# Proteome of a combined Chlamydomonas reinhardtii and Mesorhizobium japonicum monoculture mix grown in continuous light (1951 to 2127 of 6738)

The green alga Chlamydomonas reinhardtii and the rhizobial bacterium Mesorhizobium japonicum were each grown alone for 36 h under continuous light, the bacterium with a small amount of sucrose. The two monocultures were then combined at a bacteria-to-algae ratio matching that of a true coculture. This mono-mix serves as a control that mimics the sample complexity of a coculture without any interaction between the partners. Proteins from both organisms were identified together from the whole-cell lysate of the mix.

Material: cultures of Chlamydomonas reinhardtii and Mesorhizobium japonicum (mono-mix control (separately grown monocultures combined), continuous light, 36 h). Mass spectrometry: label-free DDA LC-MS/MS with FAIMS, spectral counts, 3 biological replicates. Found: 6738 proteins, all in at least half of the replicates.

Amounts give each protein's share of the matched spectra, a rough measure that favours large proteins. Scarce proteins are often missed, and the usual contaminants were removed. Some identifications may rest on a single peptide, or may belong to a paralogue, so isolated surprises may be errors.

| gene or accession | description | matched species | amount (ppm) |
| --- | --- | --- | --- |
| CHLRE_14g626200v5 | procollagen-proline 4-dioxygenase | Chlamydomonas reinhardtii | 140 |
| CHLRE_12g542850v5 | Acireductone dioxygenase | Chlamydomonas reinhardtii | 140 |
| CHLRE_13g607450v5 | Dihydroxyacetone kinase | Chlamydomonas reinhardtii | 140 |
| CHLRE_13g575300v5 | Protein kinase domain-containing protein | Chlamydomonas reinhardtii | 140 |
| CHLRE_13g591400v5 | pantothenate kinase | Chlamydomonas reinhardtii | 140 |
| CHLRE_06g270750v5 | Uncharacterized protein | Chlamydomonas reinhardtii | 140 |
| CHLRE_02g093450v5 | fructose-bisphosphate aldolase | Chlamydomonas reinhardtii | 140 |
| CHLRE_11g479050v5 | peptidylprolyl isomerase | Chlamydomonas reinhardtii | 140 |
| CHLRE_05g241450v5 | SRP54-type proteins GTP-binding domain-containing protein | Chlamydomonas reinhardtii | 140 |
| CHLRE_03g182800v5 | alanine--glyoxylate transaminase | Chlamydomonas reinhardtii | 140 |
| CHLRE_01g039350v5 | NADPH--hemoprotein reductase | Chlamydomonas reinhardtii | 140 |
| CHLRE_02g075650v5 | Uncharacterized protein | Chlamydomonas reinhardtii | 140 |
| CHLRE_10g421300v5 | Uncharacterized protein | Chlamydomonas reinhardtii | 140 |
| CHLRE_12g484050v5 | 60S ribosomal protein L36 | Chlamydomonas reinhardtii | 140 |
| CHLRE_07g334200v5 | RNA helicase | Chlamydomonas reinhardtii | 140 |
| CHLRE_02g077550v5 | Pherophorin domain-containing protein | Chlamydomonas reinhardtii | 140 |
| CHLRE_07g334600v5 | Uncharacterized protein | Chlamydomonas reinhardtii | 140 |
| CHLRE_02g094300v5 | Electron transfer flavoprotein-ubiquinone oxidoreductase | Chlamydomonas reinhardtii | 140 |
| CHLRE_02g095126v5 | 4-alpha-glucanotransferase | Chlamydomonas reinhardtii | 140 |
| CHLRE_02g097250v5 | Importin N-terminal domain-containing protein | Chlamydomonas reinhardtii | 140 |
| CHLRE_03g148950v5 | S1 motif domain-containing protein | Chlamydomonas reinhardtii | 140 |
| CHLRE_03g173600v5 | Ubiquitin-like domain-containing protein | Chlamydomonas reinhardtii | 140 |
| CHLRE_13g586350v5 | Photolyase/cryptochrome alpha/beta domain-containing protein | Chlamydomonas reinhardtii | 140 |
| CHLRE_10g453900v5 | peptidylprolyl isomerase | Chlamydomonas reinhardtii | 140 |
| CHLRE_01g027150v5 | Uncharacterized protein | Chlamydomonas reinhardtii | 140 |
| WP_244420862.1 | conjugal transfer protein | Mesorhizobium japonicum | 140 |
| WP_044548368.1 | extracellular solute-binding protein | Mesorhizobium japonicum | 140 |
| CHLRE_16g662250v5 | VPS10 domain-containing protein | Chlamydomonas reinhardtii | 140 |
| CHLRE_08g381702v5 | Succinate-semialdehyde dehydrogenase, mitochondrial | Chlamydomonas reinhardtii | 140 |
| CHLRE_10g420750v5 | Ribosomal protein eL8/eL30/eS12/Gadd45 domain-containing protein | Chlamydomonas reinhardtii | 140 |
| CHLRE_01g020350v5 | Uncharacterized protein | Chlamydomonas reinhardtii | 140 |
| CHLRE_10g444550v5 | Peptidase S49 domain-containing protein | Chlamydomonas reinhardtii | 140 |
| WP_244420826.1 | sensor histidine kinase | Mesorhizobium japonicum | 140 |
| CHLRE_06g269650v5 | CBM20 domain-containing protein | Chlamydomonas reinhardtii | 140 |
| CHLRE_07g349100v5 | RNA helicase | Chlamydomonas reinhardtii | 140 |
| WP_244420566.1 | threonine synthase | Mesorhizobium japonicum | 140 |
| CHLRE_10g427150v5 | Pre-mRNA-splicing factor ISY1 | Chlamydomonas reinhardtii | 140 |
| CHLRE_14g626750v5 | Uncharacterized protein | Chlamydomonas reinhardtii | 140 |
| CHLRE_09g402256v5 | Uncharacterized protein | Chlamydomonas reinhardtii | 140 |
| CHLRE_01g026600v5 | Uncharacterized protein | Chlamydomonas reinhardtii | 140 |
| CHLRE_05g233950v5 | Cyanobacterial aminoacyl-tRNA synthetase CAAD domain-containing protein | Chlamydomonas reinhardtii | 140 |
| CHLRE_02g095101v5 | RRM domain-containing protein | Chlamydomonas reinhardtii | 140 |
| CHLRE_16g681238v5 | TrmE-type G domain-containing protein | Chlamydomonas reinhardtii | 140 |
| WP_010911418.1 | Gfo/Idh/MocA family oxidoreductase | Mesorhizobium japonicum | 140 |
| CHLRE_12g558650v5 | Translation initiation factor eIF2B subunit delta | Chlamydomonas reinhardtii | 140 |
| CHLRE_17g721700v5 | Uncharacterized protein | Chlamydomonas reinhardtii | 140 |
| hldE | Bifunctional protein HldE | Mesorhizobium japonicum | 140 |
| CHLRE_16g676533v5 | EGF-like domain-containing protein | Chlamydomonas reinhardtii | 140 |
| CHLRE_16g672050v5 | NAD(P)-binding domain-containing protein | Chlamydomonas reinhardtii | 140 |
| CHLRE_16g685900v5 | type I protein arginine methyltransferase | Chlamydomonas reinhardtii | 140 |
| WP_044548915.1 | UDP-glucose 4-epimerase GalE | Mesorhizobium japonicum | 140 |
| CHLRE_04g218100v5 | Uncharacterized protein | Chlamydomonas reinhardtii | 140 |
| CHLRE_12g555450v5 | Inositol polyphosphate multikinase | Chlamydomonas reinhardtii | 140 |
| CHLRE_08g365450v5 | Uncharacterized protein | Chlamydomonas reinhardtii | 140 |
| CHLRE_09g409100v5 | Uroporphyrinogen-III synthase | Chlamydomonas reinhardtii | 140 |
| CHLRE_16g679600v5 | U2A'/phosphoprotein 32 family A C-terminal domain-containing protein | Chlamydomonas reinhardtii | 140 |
| IFT46 | Intraflagellar transport protein 46 | Chlamydomonas reinhardtii | 140 |
| CHLRE_05g248100v5 | Uncharacterized protein | Chlamydomonas reinhardtii | 140 |
| CHLRE_10g420900v5 | DEAD-box ATP-dependent RNA helicase 28 | Chlamydomonas reinhardtii | 140 |
| CHLRE_17g698650v5 | Glutathione hydrolase | Chlamydomonas reinhardtii | 140 |
| CHLRE_01g044700v5 | Glutathione S-transferase | Chlamydomonas reinhardtii | 140 |
| CHLRE_03g164900v5 | Protein kinase domain-containing protein | Chlamydomonas reinhardtii | 140 |
| WP_010911723.1 | extracellular solute-binding protein | Mesorhizobium japonicum | 140 |
| CHLRE_12g489750v5 | Cilia- and flagella-associated protein 52 | Chlamydomonas reinhardtii | 140 |
| CHLRE_01g063267v5 | Bystin | Chlamydomonas reinhardtii | 140 |
| WP_010911731.1 | TIGR02302 family protein | Mesorhizobium japonicum | 140 |
| CHLRE_03g149950v5 | Uncharacterized protein | Chlamydomonas reinhardtii | 140 |
| CHLRE_05g233100v5 | Kinesin motor domain-containing protein | Chlamydomonas reinhardtii | 140 |
| CHLRE_13g567450v5 | Uncharacterized protein | Chlamydomonas reinhardtii | 140 |
| CHLRE_12g518900v5 | NADP-dependent oxidoreductase domain-containing protein | Chlamydomonas reinhardtii | 140 |
| WP_010915084.1 | pyridoxal phosphate-dependent aminotransferase | Mesorhizobium japonicum | 140 |
| CHLRE_04g216950v5 | beta-ketoacyl-[acyl-carrier-protein] synthase III | Chlamydomonas reinhardtii | 140 |
| CHLRE_02g092451v5 | Uncharacterized protein | Chlamydomonas reinhardtii | 140 |
| CHLRE_01g044650v5 | SMP-LTD domain-containing protein | Chlamydomonas reinhardtii | 140 |
| WP_010909965.1 | beta-ketoacyl-ACP synthase | Mesorhizobium japonicum | 140 |
| CHLRE_10g450850v5 | C2 domain-containing protein | Chlamydomonas reinhardtii | 140 |
| CHLRE_01g043450v5 | Uncharacterized protein | Chlamydomonas reinhardtii | 140 |
| CHLRE_16g682900v5 | ATP-dependent Clp protease proteolytic subunit | Chlamydomonas reinhardtii | 140 |
| CHLRE_03g156050v5 | Ribosome-recycling factor, chloroplastic | Chlamydomonas reinhardtii | 140 |
| WP_010913138.1 | aldo/keto reductase | Mesorhizobium japonicum | 140 |
| CHLRE_09g390986v5 | Aminoacyl-transfer RNA synthetases class-II family profile domain-containing protein | Chlamydomonas reinhardtii | 140 |
| CHLRE_14g630859v5 | 3-hydroxyisobutyrate dehydrogenase | Chlamydomonas reinhardtii | 140 |
| CHLRE_09g402300v5 | Uncharacterized protein | Chlamydomonas reinhardtii | 140 |
| WP_044550475.1 | ABC transporter substrate-binding protein | Mesorhizobium japonicum | 140 |
| fumC | Fumarate hydratase class II | Mesorhizobium japonicum | 140 |
| WP_010914774.1 | glycosyltransferase family 2 protein | Mesorhizobium japonicum | 140 |
| CHLRE_09g394473v5 | CBM20 domain-containing protein | Chlamydomonas reinhardtii | 140 |
| CHLRE_01g000300v5 | AB hydrolase-1 domain-containing protein | Chlamydomonas reinhardtii | 140 |
| CHLRE_02g106150v5 | Peptidyl-prolyl cis-trans isomerase | Chlamydomonas reinhardtii | 140 |
| WP_010913278.1 | prephenate dehydratase | Mesorhizobium japonicum | 140 |
| surE | 5'-nucleotidase SurE | Mesorhizobium japonicum | 140 |
| WP_010913476.1 | YidB family protein | Mesorhizobium japonicum | 130 |
| CHLRE_07g327350v5 | Calcium/calmodulin-dependent protein kinase II association-domain domain-containing protein | Chlamydomonas reinhardtii | 130 |
| CHLRE_17g706800v5 | Isochorismatase-like domain-containing protein | Chlamydomonas reinhardtii | 130 |
| upp | Uracil phosphoribosyltransferase | Mesorhizobium japonicum | 130 |
| lipA | Lipoyl synthase | Mesorhizobium japonicum | 130 |
| CHLRE_09g387250v5 | Sulfotransferase | Chlamydomonas reinhardtii | 130 |
| CHLRE_08g382650v5 | Protein CASP | Chlamydomonas reinhardtii | 130 |
| CHLRE_02g118900v5 | Metal-dependent protein hydrolase | Chlamydomonas reinhardtii | 130 |
| CHLRE_12g529400v5 | 40S ribosomal protein S27 | Chlamydomonas reinhardtii | 130 |
| CHLRE_10g423500v5 | heme oxygenase (biliverdin-producing) | Chlamydomonas reinhardtii | 130 |
| CHLRE_02g107150v5 | Uncharacterized protein | Chlamydomonas reinhardtii | 130 |
| WP_044548276.1 | oxygen-dependent coproporphyrinogen oxidase | Mesorhizobium japonicum | 130 |
| CHLRE_12g554103v5 | Uncharacterized protein | Chlamydomonas reinhardtii | 130 |
| CHLRE_12g542950v5 | Nucleoporin Nup54 alpha-helical domain-containing protein | Chlamydomonas reinhardtii | 130 |
| CHLRE_12g551050v5 | Nucleoplasmin-like domain-containing protein | Chlamydomonas reinhardtii | 130 |
| CHLRE_03g207825v5 | Translation initiation factor eIF2B subunit gamma | Chlamydomonas reinhardtii | 130 |
| CHLRE_06g264200v5 | Succinate dehydrogenase [ubiquinone] iron-sulfur subunit, mitochondrial | Chlamydomonas reinhardtii | 130 |
| CHLRE_12g495250v5 | Uncharacterized protein | Chlamydomonas reinhardtii | 130 |
| CHLRE_01g028250v5 | Serine aminopeptidase S33 domain-containing protein | Chlamydomonas reinhardtii | 130 |
| WP_044552212.1 | hypothetical protein | Mesorhizobium japonicum | 130 |
| CHLRE_06g288350v5 | Transcription initiation factor IIF subunit alpha | Chlamydomonas reinhardtii | 130 |
| CHLRE_16g670100v5 | Uncharacterized protein | Chlamydomonas reinhardtii | 130 |
| WP_010911330.1 | pyridoxal phosphate-dependent aminotransferase | Mesorhizobium japonicum | 130 |
| CHLRE_03g176100v5 | Uncharacterized protein | Chlamydomonas reinhardtii | 130 |
| CHLRE_10g428650v5 | Uncharacterized protein | Chlamydomonas reinhardtii | 130 |
| hisD | Histidinol dehydrogenase | Mesorhizobium japonicum | 130 |
| CHLRE_02g086700v5 | Conserved oligomeric Golgi complex subunit 7 | Chlamydomonas reinhardtii | 130 |
| CHLRE_12g527300v5 | AAA+ ATPase domain-containing protein | Chlamydomonas reinhardtii | 130 |
| CHLRE_13g574400v5 | Guanylate cyclase domain-containing protein | Chlamydomonas reinhardtii | 130 |
| dnaJ | Chaperone protein DnaJ | Mesorhizobium japonicum | 130 |
| CHLRE_06g302600v5 | VHS domain-containing protein | Chlamydomonas reinhardtii | 130 |
| CHLRE_16g673281v5 | Phytanoyl-CoA dioxygenase | Chlamydomonas reinhardtii | 130 |
| WP_010911575.1 | serine protease | Mesorhizobium japonicum | 130 |
| rplX | Large ribosomal subunit protein uL24 | Mesorhizobium japonicum | 130 |
| WP_044550512.1 | glycine cleavage system protein GcvH | Mesorhizobium japonicum | 130 |
| CHLRE_09g387000v5 | Uncharacterized protein | Chlamydomonas reinhardtii | 130 |
| CHLRE_17g706950v5 | Uncharacterized protein | Chlamydomonas reinhardtii | 130 |
| CHLRE_11g478128v5 | ABC transporter domain-containing protein | Chlamydomonas reinhardtii | 130 |
| CHLRE_05g243451v5 | Maf-like protein | Chlamydomonas reinhardtii | 130 |
| CHLRE_13g576400v5 | Uncharacterized protein | Chlamydomonas reinhardtii | 130 |
| murE | UDP-N-acetylmuramoyl-L-alanyl-D-glutamate--2,6-diaminopimelate ligase | Mesorhizobium japonicum | 130 |
| CHLRE_06g277050v5 | Protein SDA1 | Chlamydomonas reinhardtii | 130 |
| CHLRE_12g552850v5 | GCVT N-terminal domain-containing protein | Chlamydomonas reinhardtii | 130 |
| CHLRE_10g419550v5 | Cyclic phosphodiesterase | Chlamydomonas reinhardtii | 130 |
| CHLRE_17g713200v5 | Uncharacterized protein | Chlamydomonas reinhardtii | 130 |
| CHLRE_09g413050v5 | BZIP domain-containing protein | Chlamydomonas reinhardtii | 130 |
| CHLRE_08g373250v5 | Proteasome subunit alpha type | Chlamydomonas reinhardtii | 130 |
| CHLRE_09g393350v5 | Uncharacterized protein | Chlamydomonas reinhardtii | 130 |
| CHLRE_02g103100v5 | Ketoreductase domain-containing protein | Chlamydomonas reinhardtii | 130 |
| CHLRE_14g629550v5 | THUMP domain-containing protein | Chlamydomonas reinhardtii | 130 |
| CHLRE_12g541550v5 | Ysc84 actin-binding domain-containing protein | Chlamydomonas reinhardtii | 130 |
| CHLRE_01g000850v5 | Uncharacterized protein | Chlamydomonas reinhardtii | 130 |
| CHLRE_03g213313v5 | Uncharacterized protein | Chlamydomonas reinhardtii | 130 |
| CHLRE_08g380151v5 | PHD-type domain-containing protein | Chlamydomonas reinhardtii | 130 |
| CHLRE_06g278126v5 | Sphingomyelin phosphodiesterase 4 | Chlamydomonas reinhardtii | 130 |
| CHLRE_08g373450v5 | 1,4-alpha-glucan branching enzyme | Chlamydomonas reinhardtii | 130 |
| CHLRE_03g204350v5 | ATP-dependent Clp protease proteolytic subunit | Chlamydomonas reinhardtii | 130 |
| LIP1P | Lipoyl synthase, chloroplastic | Chlamydomonas reinhardtii | 130 |
| CHLRE_12g503450v5 | Uncharacterized protein | Chlamydomonas reinhardtii | 130 |
| CHLRE_02g117850v5 | ubiquitinyl hydrolase 1 | Chlamydomonas reinhardtii | 130 |
| CHLRE_02g095400v5 | Brix domain-containing protein | Chlamydomonas reinhardtii | 130 |
| CHLRE_13g569350v5 | Flavanone 4-reductase | Chlamydomonas reinhardtii | 130 |
| CHLRE_12g510950v5 | Uncharacterized protein | Chlamydomonas reinhardtii | 130 |
| CHLRE_03g145507v5 | Uncharacterized protein | Chlamydomonas reinhardtii | 130 |
| PRMT1 | Protein arginine N-methyltransferase 1 | Chlamydomonas reinhardtii | 130 |
| CHLRE_04g218500v5 | ShKT domain-containing protein | Chlamydomonas reinhardtii | 130 |
| CHLRE_12g535350v5 | Uncharacterized protein | Chlamydomonas reinhardtii | 130 |
| CHLRE_17g743597v5 | Uncharacterized protein | Chlamydomonas reinhardtii | 130 |
| CHLRE_16g691888v5 | 6-phosphofructo-2-kinase domain-containing protein | Chlamydomonas reinhardtii | 130 |
| CHLRE_09g405400v5 | Uncharacterized protein | Chlamydomonas reinhardtii | 130 |
| CHLRE_06g278169v5 | Uncharacterized protein | Chlamydomonas reinhardtii | 130 |
| CHLRE_17g723550v5 | histidinol-phosphatase | Chlamydomonas reinhardtii | 130 |
| CHLRE_11g467500v5 | MHD2 domain-containing protein | Chlamydomonas reinhardtii | 130 |
| CHLRE_10g460600v5 | PPIase cyclophilin-type domain-containing protein | Chlamydomonas reinhardtii | 130 |
| CHLRE_09g397512v5 | Nucleotide exchange factor Fes1 domain-containing protein | Chlamydomonas reinhardtii | 130 |
| WP_010913178.1 | class I SAM-dependent methyltransferase | Mesorhizobium japonicum | 130 |
| CHLRE_12g553700v5 | DSBA-like thioredoxin domain-containing protein | Chlamydomonas reinhardtii | 130 |
| CHLRE_14g625802v5 | E3 ubiquitin protein ligase | Chlamydomonas reinhardtii | 130 |
| CHLRE_02g096100v5 | Carbohydrate binding module family 25 domain-containing protein | Chlamydomonas reinhardtii | 130 |
| WP_010911709.1 | cob(I)yrinic acid a,c-diamide adenosyltransferase | Mesorhizobium japonicum | 130 |
| CHLRE_01g010848v5 | Pyridoxal phosphate homeostasis protein | Chlamydomonas reinhardtii | 130 |
| CHLRE_08g358950v5 | MICOS complex subunit MIC60 | Chlamydomonas reinhardtii | 130 |
| CHLRE_06g273250v5 | Glycerol-3-phosphate acyltransferase | Chlamydomonas reinhardtii | 130 |
| CHLRE_04g225350v5 | GYF domain-containing protein | Chlamydomonas reinhardtii | 130 |
| CHLRE_01g017050v5 | Uncharacterized protein | Chlamydomonas reinhardtii | 130 |
| CHLRE_09g397250v5 | Fatty acid desaturase domain-containing protein | Chlamydomonas reinhardtii | 130 |